**Mbp (Uncharacterized protein) in Cavia porcellus**

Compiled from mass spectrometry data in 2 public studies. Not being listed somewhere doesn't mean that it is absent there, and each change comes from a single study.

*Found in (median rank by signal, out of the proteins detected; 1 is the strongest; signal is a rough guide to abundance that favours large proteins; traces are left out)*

* cochlea; rank 32 of 1300 (1 study)
* sclera; rank 1100 of 6100 (1 study)
* choroid; rank 2900 of 6700 (1 study)